NCU06780 tRNA (Uracil-5-)-methyltransferase, Neurospora crassa

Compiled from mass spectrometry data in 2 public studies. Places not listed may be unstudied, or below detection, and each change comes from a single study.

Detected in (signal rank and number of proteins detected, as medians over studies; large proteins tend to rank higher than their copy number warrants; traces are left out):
  conidia — no. 1900 of 3600 (1 study)
  cultured cells — no. 1800 of 2800 (1 study)
  mycelium — no. 2100 of 3600 (1 study)